**Pect ethanolamine-phosphate cytidylyltransferase, Drosophila melanogaster [Q9VK25]**

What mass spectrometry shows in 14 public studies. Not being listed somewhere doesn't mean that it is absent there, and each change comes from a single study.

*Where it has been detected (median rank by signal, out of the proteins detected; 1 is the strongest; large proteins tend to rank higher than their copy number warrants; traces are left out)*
* testis | no. 240 of 5700 (1 study)
* male accessory gland | no. 600 of 1500 (1 study)
* S2R+ cells | no. 1100 of 4200 (1 study)
* S2 cells | no. 670 of 1400 (1 study)
* S2 cells (Drosophila melanogaster with Cricket paralysis virus) | no. 690 of 1400 (1 study)
* whole body | no. 1200 of 3100 (3 studies, 660 to 1300)
* head | no. 1600 of 5300 (3 studies, 1400 to 1700)
* larva | no. 1800 of 5100 (2 studies, 1800 to 1900)
* midgut | no. 1600 of 2400 (1 study)
* prepupa | no. 2700 of 6900 (1 study)

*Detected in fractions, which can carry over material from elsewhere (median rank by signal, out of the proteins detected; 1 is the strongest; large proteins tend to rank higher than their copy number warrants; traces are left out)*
* L2-4 cells, cytoplasm | no. 430 of 3300 (1 study)
* L2-4 cells, membranes | no. 710 of 3900 (1 study)
* L2-4 cells, soluble nuclear extract | no. 1100 of 3800 (1 study)

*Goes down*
* fat body of third instar Drosophila melanogaster larvae | POLγ exonuclease-deficient mtDNA mutator vs tamas wild-type control | 1.6x (n=4)

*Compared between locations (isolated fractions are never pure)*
* Drosophila melanogaster | jump muscle vs flight muscle | 1.9x lower (n=2)